## Gallus gallus DLGAP4, DLG associated protein 4 [A0A1D5NXY7]

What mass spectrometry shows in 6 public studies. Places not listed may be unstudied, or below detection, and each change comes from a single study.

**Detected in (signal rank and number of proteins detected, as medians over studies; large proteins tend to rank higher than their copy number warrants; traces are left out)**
* brain | #1500 of 6300 (1 study)
* DT40 cells | #2000 of 6100 (1 study)
* midbrain | #2600 of 5800 (1 study)
* bursa of Fabricius (Gallus gallus with Reticuloendotheliosis virus) | #2800 of 5600 (1 study)

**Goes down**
* chondrogenic micromass cultures from chicken embryonic limb bud chondroprogenitor cells | day 15 vs day 1 of chondrogenic culture | 3.4x (n=3)

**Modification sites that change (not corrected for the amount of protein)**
* T875 phosphorylation (A0A1D5P4F7): chicken embryos (blastoderm) | diapause (cold storage at 16 °C for about a week) vs fresh | 1.4x lower (n=3)